## LPC 18:2;O

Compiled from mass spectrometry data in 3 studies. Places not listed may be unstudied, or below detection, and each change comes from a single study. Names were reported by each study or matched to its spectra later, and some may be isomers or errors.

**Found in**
• blood plasma (Homo sapiens) — 1 study
• blood plasma (Mus musculus) — 1 study

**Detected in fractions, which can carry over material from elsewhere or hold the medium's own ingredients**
• kidney cortex, mitochondria (Rattus norvegicus) — 1 study